# Drosophila melanogaster Tep4, Thioester-containing protein 4, isoform C

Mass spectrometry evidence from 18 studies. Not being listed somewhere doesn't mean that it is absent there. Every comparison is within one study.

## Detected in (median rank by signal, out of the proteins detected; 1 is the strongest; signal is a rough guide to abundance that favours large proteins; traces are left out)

- S2R+ cells	rank 45 of 4200 (1 study)
- prepupa	rank 330 of 6900 (1 study)
- larva	rank 470 of 5100 (2 studies, 410 to 540)
- head	rank 670 of 5300 (3 studies, 340 to 1500)
- female reproductive tract	rank 420 of 1700 (1 study)
- midgut	rank 400 of 1400 (3 studies, 370 to 1000)
- whole body	rank 1100 of 4300 (2 studies, 1000 to 1100)
- testis	rank 3200 of 5700 (1 study)

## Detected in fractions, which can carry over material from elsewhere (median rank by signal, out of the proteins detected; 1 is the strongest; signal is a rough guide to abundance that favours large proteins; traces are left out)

- L2-4 cells, cytoplasm	rank 700 of 3300 (1 study)

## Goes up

- P. entomophila infection (16 h) vs uninfected [dissected guts of adult female Drosophila melanogaster]: 1.6-fold (n=5)
- salm knockdown vs wild type [indirect flight muscles of adult Drosophila melanogaster]: 1.7-fold (n=2)
- RpS3 heterozygous mutant vs wild type [wing imaginal discs of third-instar larvae of Drosophila melanogaster]: 2.9-fold (n=3)

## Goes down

- additional heterozygous Xrp1 M2-73 mutation vs RpS3 heterozygous mutant alone [wing imaginal discs of third-instar larvae of Drosophila melanogaster]: 1.9-fold (n=3)

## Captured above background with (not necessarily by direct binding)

- anti-BRP immunoprecipitation vs IgG control [immunoprecipitates from synaptosome preparations of adult Drosophila melanogaster heads]: 8-fold (n=4)
- Golgi Mgat2-TurboID vs lacZ control without TurboID [biotinylated proteins pulled down from larval hemolymph of Drosophila melanogaster expressing a biotin ligase in the fat body]: 16-fold (n=3)
- Golgi Mgat2-TurboID vs cytosolic V5-TurboID [biotinylated proteins pulled down from larval hemolymph of Drosophila melanogaster expressing a biotin ligase in the fat body]: 12-fold (n=3)
- ER BirA*G3-ER vs lacZ control without TurboID [biotinylated proteins pulled down from larval hemolymph of Drosophila melanogaster expressing a biotin ligase in the fat body]: 52-fold (n=3)
- Myc-GFP-Hakai long pull-down vs Myc-GFP alone [GFP-trap pull-downs from Drosophila S2R+ cells]: 20-fold (n=2)
- Myc-GFP-Hakai short pull-down vs Myc-GFP alone [GFP-trap pull-downs from Drosophila S2R+ cells]: 20-fold (n=2)

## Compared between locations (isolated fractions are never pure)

- jump muscle vs flight muscle [Drosophila melanogaster]: 1.6-fold lower (n=2)